## Mus musculus Asap2 Arf-GAP with SH3 domain, ANK repeat and PH domain-containing protein 2

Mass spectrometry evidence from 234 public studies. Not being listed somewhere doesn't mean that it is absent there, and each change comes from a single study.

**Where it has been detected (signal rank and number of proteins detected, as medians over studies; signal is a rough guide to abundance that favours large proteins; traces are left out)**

• thymus	rank 340 of 8000 (1 study)
• small intestine	rank 370 of 6900 (1 study)
• cone photoreceptors	rank 150 of 1100 (1 study)
• rod photoreceptors	rank 150 of 1100 (1 study)
• glomeruli	rank 1100 of 9700 (1 study)
• T-cell blasts	rank 760 of 4100 (1 study)
• cortical astrocytes	rank 880 of 3900 (2 studies, 240 to 1500)
• thalamus	rank 1300 of 8800 (1 study)
• CLU177 cells	rank 1100 of 4100 (1 study)
• cortical GFP-negative cells	rank 1000 of 3200 (1 study)
• neural stem cells	rank 1500 of 6500 (2 studies, 200 to 2800)
• glomerular endothelial cells	rank 1200 of 4000 (1 study)
• bEnd.3 cells	rank 1400 of 5300 (2 studies, 880 to 2000)
• forebrain	rank 1800 of 7600 (1 study)
• primary neurons	rank 2000 of 9200 (1 study)
• NIH-3T3 cells	rank 1600 of 5700 (3 studies, 1600 to 3600)
• activated B cells	rank 2000 of 7800 (2 studies, 84 to 3900)
• thoracic aorta	rank 2000 of 7900 (1 study)
• embryo head	rank 2100 of 7400 (1 study)
• heart left ventricle	rank 1800 of 5000 (1 study)
• kidney glomerulus	rank 2300 of 8800 (1 study)
• prefrontal cortex	rank 1900 of 5600 (4 studies, 1100 to 2300)
• cortical neurons (Mus musculus with West Nile virus)	rank 1800 of 4800 (1 study)
• MH22a cells	rank 2100 of 6300 (1 study)
• cerebral cortex	rank 2100 of 6500 (10 studies, middle half 1700 to 2500)
• mini-oocytes	rank 2100 of 6000 (1 study)
• glomerulus	rank 1900 of 5100 (4 studies, 1700 to 3300)
• hypothalamus	rank 2100 of 6000 (7 studies, 180 to 3700)
• pluripotent stem cells	rank 2300 of 7000 (1 study)
• hippocampal neurons	rank 2400 of 7300 (2 studies, 2200 to 2600)
• corpus callosum	rank 2000 of 5100 (2 studies, 1800 to 2300)
• gastric epithelial cells	rank 1900 of 4400 (1 study)
• nucleus pulposus	rank 1900 of 4300 (1 study)
• brain	rank 2300 of 5800 (30 studies, middle half 1800 to 2800)
• cerebellum	rank 2300 of 6000 (7 studies, 1600 to 2700)
• NSC-34 cells	rank 2400 of 6300 (1 study)
• frontal cortex	rank 2200 of 5400 (2 studies, 1600 to 2800)
• kidney tubules	rank 2300 of 6100 (2 studies, 1900 to 2800)
• retina	rank 2200 of 5400 (6 studies, 120 to 3200)
• spinal cord neural stem cells	rank 2200 of 5400 (1 study)
• cortical neurons	rank 2400 of 6000 (5 studies, 2000 to 3500)
• B cells	rank 2600 of 7000 (2 studies, 240 to 4900)
• mesangial cells	rank 1800 of 3500 (1 study)
• striatum	rank 2400 of 5700 (7 studies, 1400 to 3500)
• hippocampus	rank 2300 of 4900 (27 studies, middle half 1500 to 2600)
• colon epithelial cells	rank 2700 of 6800 (3 studies, 2600 to 3100)
• liver endothelial cells	rank 2100 of 4100 (1 study)
• midbrain	rank 2400 of 5100 (1 study)
• jejunum	rank 2500 of 5400 (3 studies, 1000 to 6100)
• lung adenocarcinoma cells	rank 2500 of 5500 (1 study)
• aorta	rank 2100 of 4000 (4 studies, 310 to 2400)
• LLC cells	rank 2500 of 5500 (1 study)
• heart	rank 2500 of 4900 (4 studies, 2300 to 3900)
• neural retina	rank 2900 of 6200 (2 studies, 2300 to 3500)
• KPK cells	rank 2200 of 3700 (1 study)
• pancreatic cancer cells	rank 3100 of 7100 (1 study)
• cortico-hippocampal neurons	rank 2300 of 3800 (1 study)
• pancreas	rank 3400 of 7900 (1 study)
• embryonic cerebral cortex	rank 3000 of 6200 (2 studies, 2300 to 3700)
• spinal cord	rank 2300 of 3500 (3 studies, 2200 to 3400)
• cortex	rank 2500 of 4200 (1 study)
• spinal cord stem cell cultures	rank 2700 of 4900 (1 study)
• soleus muscle	rank 2800 of 4800 (3 studies, 2100 to 3300)
• cancer-associated fibroblasts	rank 3000 of 5500 (1 study)
• KP-1 cells	rank 2500 of 3600 (1 study)
• cardiac outflow tract	rank 3400 of 6200 (1 study)
• nucleus accumbens	rank 3100 of 5400 (1 study)
• lung	rank 3500 of 6600 (11 studies, middle half 2600 to 3700)
• liver	rank 3300 of 5800 (16 studies, middle half 2400 to 4000)
• cortical cultures (Mus musculus with Human alphaherpesvirus 1)	rank 2800 of 4100 (1 study)
• sciatic nerve	rank 3700 of 7000 (3 studies, 3000 to 4400)
• full-grown oocytes	rank 2900 of 4200 (1 study)
• MutuDC cells	rank 3600 of 6400 (1 study)
• pancreatic cancer organoids	rank 3200 of 5100 (1 study)
• dentate gyrus	rank 3100 of 4700 (1 study)
• liver sinusoidal endothelial cells	rank 3700 of 6500 (1 study)
• podocytes	rank 3400 of 5500 (2 studies, 2000 to 4900)
• N9 microglia	rank 3700 of 6300 (1 study)
• retinal progenitor cells	rank 3200 of 4700 (1 study)
• neocortex	rank 3400 of 5100 (1 study)
• brown adipose tissue	rank 3900 of 6600 (2 studies, 2800 to 4900)
• ML-1 cells	rank 4000 of 7000 (1 study)
• iKras PDAC cells	rank 3400 of 5100 (1 study)
• pancreatic epithelial cells	rank 3600 of 5400 (1 study)
• tenocytes	rank 3900 of 6200 (1 study)
• astrocytes	rank 4000 of 6400 (2 studies, 3800 to 4100)
• Hepa 1-6 cells	rank 4400 of 7800 (1 study)
• B16-F10 cells	rank 4300 of 7400 (1 study)
• subcutaneous adipose tissue	rank 4700 of 8700 (1 study)
• visceral adipose tissue	rank 4800 of 8700 (1 study)
• anterior presomitic mesoderm	rank 4500 of 7500 (1 study)
• dorsal root ganglion	rank 4500 of 7600 (2 studies, 3100 to 5900)
• stomach	rank 4500 of 7400 (2 studies, 4400 to 4600)
• kidney	rank 4600 of 7400 (5 studies, 3200 to 5000)
• ileum	rank 4200 of 6100 (1 study)
• embryonic fibroblasts	rank 4500 of 6900 (5 studies, 1500 to 4500)
• CGR8 cells	rank 4200 of 6000 (1 study)
• posterior presomitic mesoderm	rank 4600 of 7400 (1 study)
• hepatoma cells	rank 5100 of 8600 (1 study)
• somites	rank 4800 of 7500 (1 study)
• intestine	rank 5000 of 8000 (1 study)
• spermatocytes	rank 4800 of 7000 (1 study)
• spermatogonia	rank 4900 of 7300 (1 study)
• large intestine	rank 5100 of 7300 (1 study)

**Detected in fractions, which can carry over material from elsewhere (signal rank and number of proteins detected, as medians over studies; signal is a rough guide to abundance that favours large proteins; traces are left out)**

• hippocampus, soluble fraction	rank 210 of 1500 (1 study)
• T-cell blasts, T-cell immunological synaptosomes	rank 360 of 3300 (1 study)
• T-cell blasts, exosomes	rank 450 of 3100 (1 study)
• bone marrow, membranes	rank 780 of 8900 (1 study)
• lung, extracellular vesicles	rank 660 of 3600 (1 study)
• cerebral cortex, synaptoneurosomes	rank 1400 of 8600 (1 study)
• bone marrow, cytoplasm	rank 1300 of 7300 (1 study)
• cerebral cortex, synaptosomes	rank 1300 of 4800 (1 study)
• hippocampus, synaptosomes	rank 1300 of 4800 (1 study)
• striatum, synaptosomes	rank 2100 of 7800 (1 study)

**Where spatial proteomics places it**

• plasma membrane	E14TG2a cells

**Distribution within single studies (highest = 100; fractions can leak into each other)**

• glomerular endothelial cells 100, mesangial cells 40, podocytes 38
• brain 100, kidney 52, liver 48
• brain 100, liver 46, kidney 39
• dorsal spinal cord 100, sciatic nerve 49, dorsal root ganglion 23, paw skin 16
• fractions of 4T1 cells: large extracellular vesicles 100, small extracellular vesicles 85, 2800 g pellet 75, blebbisomes 48, down to motile vesicles 33

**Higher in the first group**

• mouse embryonic stem cells (E14TG2a) differentiated towards epiblast-like cells | 72 h of epiblast-like cell induction vs untreated | 1.8-fold (n=4)
• mouse EPP2 pancreatic cancer cells with doxycycline-induced Cas9 | Elp3 knockout vs control, both with 50 nM rapamycin | 1.5-fold (n=5)
• mouse EPP2 pancreatic cancer cells with doxycycline-induced Cas9 | 50 nM rapamycin (40 h) vs DMSO in Ctu1 knockout cells | 1.7-fold (n=5)
• mouse EPP2 pancreatic cancer cells with doxycycline-induced Cas9 | 50 nM rapamycin (40 h) vs DMSO in Elp3 knockout cells | 1.7-fold (n=5)
• NP-40 soluble fraction of left ventricles of 14-17 week old mice | Rbm20 R636Q knock-in vs wild type | 1.3-fold (n=6)
• oocyte-like cells (mini-oocytes) induced in culture from mouse embryonic stem cells vs fully grown oocytes collected from ovaries of mice | 4F mini-oocytes (day 21) vs in vivo fully grown oocytes | 3.4-fold (n=3)
• oocyte-like cells (mini-oocytes) induced in culture from mouse embryonic stem cells vs fully grown oocytes collected from ovaries of mice | 8F mini-oocytes (day 21) vs in vivo fully grown oocytes | 3.7-fold (n=3)
• oocytes isolated from mouse ovaries | postnatal day 15 vs day 10 | 5-fold (n=6)
• sorted male germ cells from mouse testis | early diplotene vs late pachytene spermatocytes | 3.2-fold (n=3)
• spleen of C57BL/6J mice | 8 weeks vs 4 weeks of age | 1.7-fold (n=10)
• splenic B cells from adult C57BL/6J mice | fluvastatin pre-treatment vs none, both LPS + IL-4 in cholesterol-free medium | 2.2-fold (n=4)

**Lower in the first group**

• splenic CD23+ B cells from mice, purified and stimulated in vitro | TLR9 ligand added vs none, in wild-type B cells stimulated with anti-IgM and anti-CD40 | 1.6-fold (n=4)
• splenic CD23+ B cells from mice, purified and stimulated in vitro | TLR9 ligand added vs none, in Rock1 knockout B cells stimulated with anti-IgM and anti-CD40 | 1.7-fold (n=4)
• EpCAM+ colonic epithelial cells sorted from distal colon of C57BL/6 mice | wild-type C. rodentium-attached cells (6 dpi) vs uninfected | 1.5-fold (n=3)
• EpCAM+ colonic epithelial cells sorted from distal colon of C57BL/6 mice | CRM12 C. rodentium-attached cells (6 dpi) vs uninfected | 1.6-fold (n=3)
• mouse embryonic fibroblasts and early iPSC colonies during reprogramming with Yamanaka factors | CYLD-deficient vs wild-type, day 3 of reprogramming | 1.9-fold (n=3)
• mouse embryonic fibroblasts and early iPSC colonies during reprogramming with Yamanaka factors | CYLD-deficient vs wild-type, day 4 of reprogramming | 2.1-fold (n=3)
• mouse embryonic fibroblasts and early iPSC colonies during reprogramming with Yamanaka factors | day 3 vs day 0 of reprogramming, CYLD-deficient | 2.3-fold (n=3)
• cultured early preimplantation embryos of mice | cycloheximide (12 h) vs untreated (12 h) | 4.4-fold (n=2)
• cultured early preimplantation embryos of mice | MG132 (9 h) vs untreated (9 h) | 3.7-fold (n=2)
• intestinal epithelial cells isolated from the colon of mice | wild-type Citrobacter rodentium infection vs uninfected | 1.4-fold (n=2)
• Slc33a1 knockout KPK mouse lung cancer cells | Slc33a1 knockout with empty vector vs Slc33a1 cDNA add-back | 1.3-fold (n=3)
• liver of male C57BL/6 mice | CCl4 vs olive oil control | 1.3-fold (n=3)
• mouse NIH-3T3 fibroblasts | valinomycin with oleic acid vs valinomycin alone | quantified only in Valinomycin (n=3)
• sorted male germ cells from mouse testis | round spermatids vs late diplotene spermatocytes | 2.3-fold (n=3)
• sorted male germ cells from mouse testis | early pachytene vs zygotene spermatocytes | 1.9-fold (n=3)

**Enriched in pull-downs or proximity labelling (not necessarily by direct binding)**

• streptavidin pull-downs of biotinylated proteins from mouse cortical neurons | Homer1 turboID vs cytosolic turboID | 2.1-fold (n=2)
• biotinylated proteins captured from hippocampal CA1 pyramidal neurons of mice | Homer1 intrabody-TurboID vs control TurboID | 4.8-fold (n=4)
• streptavidin pull-downs of TurboID-biotinylated proteins from hippocampus-cortex of adult C57BL/6J mice expressing TurboID in neurons after 5 days of biotin in drinking water | BIN1 isoform 1-TurboID vs cytosolic TurboID proximity labeling | 3.3-fold (n=9)
• streptavidin pull-downs of TurboID-biotinylated proteins from mouse N2a neuroblastoma cells stably expressing TurboID, labelled with 50 µM biotin for 30 min | BIN1 isoform 1-TurboID vs cytosolic TurboID proximity labeling | 3.3-fold (n=3)
• streptavidin pull-downs from somatosensory cortex of Tlx3-Cre mice (layer 5 IT neurons) | PSD-targeted TurboID vs no TurboID | quantified only in Tlx3 PSD (n=2)

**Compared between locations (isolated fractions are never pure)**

• extracellular vesicles from mouse 4T1 breast cancer cells | MoVes vs small EVs | 2.2-fold lower (n=3)
• extracellular vesicles from mouse 4T1 breast cancer cells | MoVes vs large EVs | 3.5-fold lower (n=3)
• Mus musculus | isolated brain endothelial cells vs full brain tissue | 3.6-fold lower (n=4)
• Mus musculus synaptic membranes | cerebellum vs hippocampus, males | 3-fold higher (n=4)
• Mus musculus | dorsal spinal cord vs dorsal root ganglia | 4.4-fold higher (n=6)
• Mus musculus | kidney vs brain | 1.9-fold lower (n=2)
• Mus musculus | kidney vs brain | 2.6-fold lower (n=2)
• Mus musculus | liver vs brain | 2.1-fold lower (n=2)
• Mus musculus | liver vs brain | 2.2-fold lower (n=2)
• Mus musculus nuclear extract | lung vs liver, ZT7 | 2.6-fold higher (n=3)
• Mus musculus nuclear extract | lung vs liver, ZT10 | 2.7-fold higher (n=3)
• Mus musculus | mesangial cells vs endothelial cells | 2.4-fold lower (n=5)
• mouse neural stem cells | nucleus vs whole cell input | 2.7-fold higher (n=4)
• Mus musculus | podocytes vs endothelial cells | 2.7-fold lower (n=5)
• Mus musculus T-cell blasts | TIS vs parental cell lysate | 3.8-fold higher (n=3)
• Mus musculus T-cell blasts | exosomes vs parental cell lysate | 4-fold higher (n=3)
• Mus musculus T-cell blasts | exosomes vs parental cell lysate | 1.8-fold higher (n=3)

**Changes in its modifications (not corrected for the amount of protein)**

• S288 phosphorylation (Q7SIG6): cortex of 4-6 week-old mice | TrkC D240A;D242A knock-in vs wild type | 1.4-fold higher (n=4)
• S704 phosphorylation (Q7SIG6): mouse NMuMG mammary epithelial cells stably expressing the indicated construct | Fgfr2 lacking exon 18 overexpression vs GFP | 3-fold higher (n=4)
• S704 phosphorylation (Q7SIG6): mouse NMuMG mammary epithelial cells stably expressing the indicated construct | Fgfr2 lacking exon 18 vs full-length Fgfr2 | 2.8-fold higher (n=4)
• S715 phosphorylation (Q7SIG6): cultured hippocampal neurons from mouse embryos (DIV21) | high KCl (56 mM, 5 min) vs low KCl (5.6 mM, 5 min) | 1.7-fold lower (n=4)
• Y296 phosphotyrosine (Q7SIG6): mouse NMuMG mammary epithelial cells stably expressing the indicated construct | Fgfr2 lacking exon 18 vs full-length Fgfr2 | 1.7-fold lower (n=3)